## Small ribosomal subunit protein uS13 (RPS18) in Bos taurus

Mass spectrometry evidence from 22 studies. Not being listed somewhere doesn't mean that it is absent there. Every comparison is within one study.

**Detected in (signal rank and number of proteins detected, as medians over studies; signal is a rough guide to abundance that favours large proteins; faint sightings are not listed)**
• granulosa cells | rank 23 of 4100 (1 study)
• myoblasts | rank 43 of 4800 (1 study)
• submandibular gland | rank 100 of 3100 (1 study)
• cumulus cells | rank 91 of 2100 (1 study)
• endometrial epithelial cells | rank 120 of 1700 (1 study)
• blastocyst | rank 210 of 2200 (2 studies, 140 to 280)
• anterior pituitary | rank 320 of 3800 (1 study)
• MDBK cells | rank 310 of 3100 (1 study)
• MDBK cells (Bos taurus with Caprine alphaherpesvirus 1) | rank 320 of 3100 (1 study)
• liver | rank 230 of 720 (1 study)
• corpus luteum | rank 410 of 1700 (1 study)
• kidney | rank 750 of 5200 (1 study)
• 8-12 cell embryo | rank 440 of 1600 (1 study)
• testis | rank 740 of 4400 (1 study)
• milk somatic cells | rank 480 of 1500 (1 study)
• rumen epithelium | rank 730 of 3000 (1 study)
• 4-6 cell embryo | rank 620 of 1600 (1 study)
• cerebral cortex | rank 600 of 1200 (1 study)
• embryo | rank 720 of 1700 (1 study)
• arcuate nucleus | rank 1500 of 4300 (1 study)
• sperm | rank 1400 of 2500 (1 study)

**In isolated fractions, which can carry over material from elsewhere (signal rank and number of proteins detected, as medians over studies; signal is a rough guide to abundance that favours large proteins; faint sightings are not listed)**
• uterine fluid, extracellular vesicles | rank 91 of 2100 (1 study)
• lens cortex, insoluble fraction | rank 300 of 1200 (1 study)
• heart, mitochondria | rank 800 of 3500 (1 study)

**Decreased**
• corpus luteum of German Fleckvieh dairy cows; estrous cycle day 8-12 vs day 5-7: 2× (n=8)
• primary bovine myoblast lines derived from skeletal muscle and expanded in culture; conventional differentiation medium vs undifferentiated myoblasts in myoblast medium: 2× (n=2)

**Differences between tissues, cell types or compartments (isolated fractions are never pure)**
• insoluble fraction of lens cortex fiber cells from bovine lenses; outer cortex region 1 vs outer cortex region 2: 3.1× higher (n=4)
• soluble fraction of lens cortex fiber cells from bovine lenses; outer cortex region 1 vs outer cortex region 2: 4× higher (n=4)